PHGDH (D-3-phosphoglycerate dehydrogenase), Equus caballus

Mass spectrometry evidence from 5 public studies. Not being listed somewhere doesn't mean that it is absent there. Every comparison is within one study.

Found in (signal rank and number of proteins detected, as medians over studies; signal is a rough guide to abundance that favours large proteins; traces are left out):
- uterine fluid: rank 28 of 360 (1 study)
- endometrium: rank 760 of 2000 (1 study)
- myofibroblasts: rank 1300 of 3200 (1 study)
- articular cartilage: rank 1400 of 3000 (1 study)
- superficial digital flexor tendon: rank 2400 of 4600 (1 study)
- common digital extensor tendon: rank 2400 of 3800 (1 study)
- deep digital flexor tendon: rank 2500 of 3900 (1 study)